## Cdc14 Cell division cycle 14, isoform E, Drosophila melanogaster

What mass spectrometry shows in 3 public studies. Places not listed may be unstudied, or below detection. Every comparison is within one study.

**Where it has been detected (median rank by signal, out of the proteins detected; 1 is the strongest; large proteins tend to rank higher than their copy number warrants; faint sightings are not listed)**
  head — no. 3800 of 5800 (2 studies, 3300 to 4400)

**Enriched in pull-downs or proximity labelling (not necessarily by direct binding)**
  UV crosslinked vs non-crosslinked — oligo-dT polyA+ RNA pull-downs from Drosophila S2 cells — quantified only in UV (n=3)
  formaldehyde crosslinked vs non-crosslinked — oligo-dT polyA+ RNA pull-downs from Drosophila S2 cells — quantified only in FA (n=3)